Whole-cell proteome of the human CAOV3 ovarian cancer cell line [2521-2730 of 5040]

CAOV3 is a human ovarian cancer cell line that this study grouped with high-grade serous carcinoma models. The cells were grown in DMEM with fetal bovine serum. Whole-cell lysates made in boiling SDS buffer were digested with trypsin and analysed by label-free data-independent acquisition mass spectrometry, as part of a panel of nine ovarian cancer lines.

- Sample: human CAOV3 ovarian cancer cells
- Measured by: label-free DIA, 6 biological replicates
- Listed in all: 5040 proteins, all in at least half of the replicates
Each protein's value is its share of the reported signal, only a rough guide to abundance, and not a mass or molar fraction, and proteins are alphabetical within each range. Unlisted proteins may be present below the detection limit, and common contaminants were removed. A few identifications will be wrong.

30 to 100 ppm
gene,description
ABHD12,Lysophosphatidylserine lipase ABHD12
ACAA1,"3-ketoacyl-CoA thiolase, peroxisomal"
ACAP2,"Arf-GAP with coiled-coil, ANK repeat and PH domain-containing protein 2"
AFDN,Afadin
AKT1,RAC-alpha serine/threonine-protein kinase
ALCAM,CD166 antigen
ALDH3B1,Aldehyde dehydrogenase family 3 member B1
AP1M1,AP-1 complex subunit mu-1
ARAP1,"Arf-GAP with Rho-GAP domain, ANK repeat and PH domain-containing protein 1"
ARHGEF16,Rho guanine nucleotide exchange factor 16
ARPIN,Arpin
ATP6AP2,Renin receptor
ATP6V0A1,V-type proton ATPase 116 kDa subunit a 1
ATP6V1D,V-type proton ATPase subunit D
B3GAT3,Galactosylgalactosylxylosylprotein 3-beta-glucuronosyltransferase 3
B4GALT1,"Beta-1,4-galactosyltransferase 1"
BAX,Apoptosis regulator BAX
BCS1L,Mitochondrial chaperone BCS1
BLMH,Bleomycin hydrolase
CARMIL1,F-actin-uncapping protein LRRC16A
CASK,Peripheral plasma membrane protein CASK
CASP7,Caspase-7
CCDC43,Coiled-coil domain-containing protein 43
CCNK,Cyclin-K
CD70,CD70 antigen
CEMIP,Cell migration-inducing and hyaluronan-binding protein
CHMP4A,Charged multivesicular body protein 4a
CHP1,Calcineurin B homologous protein 1
CHRAC1,Chromatin accessibility complex protein 1
CIAO2B,Cytosolic iron-sulfur assembly component 2B
CNNM3,Metal transporter CNNM3
COA3,"Cytochrome c oxidase assembly factor 3 homolog, mitochondrial"
COL12A1,Collagen alpha-1(XII) chain
COPS5,COP9 signalosome complex subunit 5
COX15,Heme A synthase COX15
CPD,Carboxypeptidase D
CSTF1,Cleavage stimulation factor subunit 1
CTR9,RNA polymerase-associated protein CTR9 homolog
CYB5R1,NADH-cytochrome b5 reductase 1
DBT,"Lipoamide acyltransferase component of branched-chain alpha-keto acid dehydrogenase complex, mitochondrial"
DCUN1D1,DCN1-like protein 1
DHRS4,Dehydrogenase/reductase SDR family member 4
DHTKD1,2-oxoadipate dehydrogenase complex component E1
DIDO1,Death-inducer obliterator 1
DNAJB4,DnaJ homolog subfamily B member 4
DNAJC10,DnaJ homolog subfamily C member 10
DRG2,Developmentally-regulated GTP-binding protein 2
EED,Polycomb protein EED
EHHADH,Peroxisomal bifunctional enzyme
ELP1,Elongator complex protein 1
EMC7,Endoplasmic reticulum membrane protein complex subunit 7
ERAL1,"GTPase Era, mitochondrial"
ERI1,3'-5' exoribonuclease 1
EXOC3,Exocyst complex component 3
EXOC7,Exocyst complex component 7
FAHD2A,"Oxaloacetate tautomerase FAHD2A, mitochondrial"
FRYL,Protein furry homolog-like
GIGYF2,GRB10-interacting GYF protein 2
GNL3L,Guanine nucleotide-binding protein-like 3-like protein
GOSR1,Golgi SNAP receptor complex member 1
GPHN,Gephyrin
GPKOW,G-patch domain and KOW motifs-containing protein
GPRC5C,G-protein coupled receptor family C group 5 member C
GRAMD2B,GRAM domain-containing protein 2B
GRPEL1,"GrpE protein homolog 1, mitochondrial"
GSK3A,Glycogen synthase kinase-3 alpha
GSTZ1,Maleylacetoacetate isomerase
GTF3C4,General transcription factor 3C polypeptide 4
HAGH,"Hydroxyacylglutathione hydrolase, mitochondrial"
HDGFL2,Hepatoma-derived growth factor-related protein 2
HDHD5,Haloacid dehalogenase-like hydrolase domain-containing 5
HK2,Hexokinase-2
HOOK1,Protein Hook homolog 1
HSPG2,Basement membrane-specific heparan sulfate proteoglycan core protein
ILVBL,2-hydroxyacyl-CoA lyase 2
INO80,Chromatin-remodeling ATPase INO80
IREB2,Iron-responsive element-binding protein 2
KDM1A,Lysine-specific histone demethylase 1A
KIAA1217,Sickle tail protein homolog
KIF1C/KIF1B/KIF1A,Kinesin-like protein KIF1C
KIF2C,Kinesin-like protein KIF2C
KRI1,Protein KRI1 homolog
LAMTOR3,Ragulator complex protein LAMTOR3
LMO7,LIM domain only protein 7
LRP10,Low-density lipoprotein receptor-related protein 10
LRPAP1,Alpha-2-macroglobulin receptor-associated protein
LRRFIP1,Leucine-rich repeat flightless-interacting protein 1
LUC7L3,Luc7-like protein 3
LUZP1,Leucine zipper protein 1
MAP1S,Microtubule-associated protein 1S
MAP2,Microtubule-associated protein 2
MAP2K2,Dual specificity mitogen-activated protein kinase kinase 2
MCCC2,"Methylcrotonoyl-CoA carboxylase beta chain, mitochondrial"
MFSD10,Major facilitator superfamily domain-containing protein 10
MON2,Protein MON2 homolog
MPRIP,Myosin phosphatase Rho-interacting protein
MPZL2,Myelin protein zero-like protein 2
MRPL3,Large ribosomal subunit protein uL3m
MRPS17,Small ribosomal subunit protein uS17m
MRPS18A,Large ribosomal subunit protein mL66
MRPS33,Small ribosomal subunit protein mS33
MTOR,Serine/threonine-protein kinase mTOR
MYBBP1A,Myb-binding protein 1A
NAA25,"N-alpha-acetyltransferase 25, NatB auxiliary subunit"
NARS2,Asparaginyl-tRNA synthetase
NDUFA5,NADH dehydrogenase [ubiquinone] 1 alpha subcomplex subunit 5
NDUFA8,NADH dehydrogenase [ubiquinone] 1 alpha subcomplex subunit 8
NDUFAF2,NADH dehydrogenase [ubiquinone] 1 alpha subcomplex assembly factor 2
NDUFAF4,NADH dehydrogenase [ubiquinone] 1 alpha subcomplex assembly factor 4
NELFB,Negative elongation factor B
NKRF,NF-kappa-B-repressing factor
NOL9,Polynucleotide 5'-hydroxyl-kinase NOL9
NPTN,Neuroplastin
NUCB2,Nucleobindin-2
NUTF2,Nuclear transport factor 2
OCRL,Inositol polyphosphate 5-phosphatase OCRL
PAAF1,Proteasomal ATPase-associated factor 1
PAF1,RNA polymerase II-associated factor 1 homolog
PAPOLA,Poly(A) polymerase alpha
PARL,"Presenilin-associated rhomboid-like protein, mitochondrial"
PARP14,Protein mono-ADP-ribosyltransferase PARP14
PAXX,Protein PAXX
PDCD4,Programmed cell death protein 4
PDS5A,Sister chromatid cohesion protein PDS5 homolog A
PHPT1,14 kDa phosphohistidine phosphatase
PICALM,Phosphatidylinositol-binding clathrin assembly protein
PIGU,GPI-anchor transamidase component PIGU
PLOD2,"Procollagen-lysine,2-oxoglutarate 5-dioxygenase 2"
POLD2,DNA polymerase delta subunit 2
POLR2G,DNA-directed RNA polymerase II subunit RPB7
POLR2J,DNA-directed RNA polymerase II subunit RPB11-a
PPFIA1,Liprin-alpha-1
PPFIBP1,Liprin-beta-1
PPIE,Peptidyl-prolyl cis-trans isomerase E
PPIL2,RING-type E3 ubiquitin-protein ligase PPIL2
PPM1F,Protein phosphatase 1F
PPP4R2,Serine/threonine-protein phosphatase 4 regulatory subunit 2
PPP4R3B/PPP4R3A,Serine/threonine-protein phosphatase 4 regulatory subunit 3B
PPP6R1,Serine/threonine-protein phosphatase 6 regulatory subunit 1
PRCP,Lysosomal Pro-X carboxypeptidase
PRKAA2/PRKAA1,5'-AMP-activated protein kinase catalytic subunit alpha-2
PRNP,Major prion protein
PTBP3,Polypyrimidine tract-binding protein 3
PTDSS1,Phosphatidylserine synthase 1
PTER,N-acetyltaurine hydrolase
PTGFRN,Prostaglandin F2 receptor negative regulator
PTPRJ,Receptor-type tyrosine-protein phosphatase eta
QTRT1,Queuine tRNA-ribosyltransferase catalytic subunit 1
RAB1A,Ras-related protein Rab-1A
RAB27A,Ras-related protein Rab-27A
RANBP9,Ran-binding protein 9
RBM10,RNA-binding protein 10
RBM27,RNA-binding protein 27
RDH13,Retinol dehydrogenase 13
RIDA,2-iminobutanoate/2-iminopropanoate deaminase
RNASEH2C,Ribonuclease H2 subunit C
RNPS1,RNA-binding protein with serine-rich domain 1
RPL7L1,Ribosomal protein uL30-like
RPP30,Ribonuclease P protein subunit p30
RPS6KA3,Ribosomal protein S6 kinase alpha-3
RRP15,RRP15-like protein
SEC23A,Protein transport protein Sec23A
SEC23IP,SEC23-interacting protein
SEC24A,Protein transport protein Sec24A
SEPTIN6,Septin-6
SF3A2,Splicing factor 3A subunit 2
SFXN3,Sideroflexin-3
SH3KBP1,SH3 domain-containing kinase-binding protein 1
SH3PXD2B,SH3 and PX domain-containing protein 2B
SHROOM1,Protein Shroom1
SIN3A,Paired amphipathic helix protein Sin3a
SLC25A17,Peroxisomal membrane protein PMP34
SLC25A22,Mitochondrial glutamate carrier 1
SLC6A9,Sodium- and chloride-dependent glycine transporter 1
SMARCC2,SWI/SNF complex subunit SMARCC2
SMARCE1,SWI/SNF-related matrix-associated actin-dependent regulator of chromatin subfamily E member 1
SMNDC1,Survival of motor neuron-related-splicing factor 30
SNRNP27,U4/U6.U5 small nuclear ribonucleoprotein 27 kDa protein
SORBS2,Sorbin and SH3 domain-containing protein 2
SPECC1L,Cytospin-A
SPG21,Maspardin
SRPRA,Signal recognition particle receptor subunit alpha
STARD3NL,STARD3 N-terminal-like protein
STK26,Serine/threonine-protein kinase 26
STUB1,E3 ubiquitin-protein ligase CHIP
SUMF2,Inactive C-alpha-formylglycine-generating enzyme 2
TBL1XR1,F-box-like/WD repeat-containing protein TBL1XR1
THOP1,Thimet oligopeptidase
TMEM263,Transmembrane protein 263
TMEM70,"Transmembrane protein 70, mitochondrial"
TMX4,Thioredoxin-related transmembrane protein 4
TNIK,TRAF2 and NCK-interacting protein kinase
TRA2A,Transformer-2 protein homolog alpha
TRIOBP,TRIO and F-actin-binding protein
TRIP10,Cdc42-interacting protein 4
TSTD1,Thiosulfate:glutathione sulfurtransferase
UBE2G2,Ubiquitin-conjugating enzyme E2 G2
UBE4B,Ubiquitin conjugation factor E4 B
USP48,Ubiquitin carboxyl-terminal hydrolase 48
UTP4,U3 small nucleolar RNA-associated protein 4 homolog
VASP,Vasodilator-stimulated phosphoprotein
VPS37A,Vacuolar protein sorting-associated protein 37A
WDR45,WD repeat domain phosphoinositide-interacting protein 4
WDR75,WD repeat-containing protein 75
WLS,Protein wntless homolog
YTHDF2,YTH domain-containing family protein 2
ZC3HC1,Zinc finger C3HC-type protein 1
ZNF384,Zinc finger protein 384
ZNF512,Zinc finger protein 512
ZRANB2,Zinc finger Ran-binding domain-containing protein 2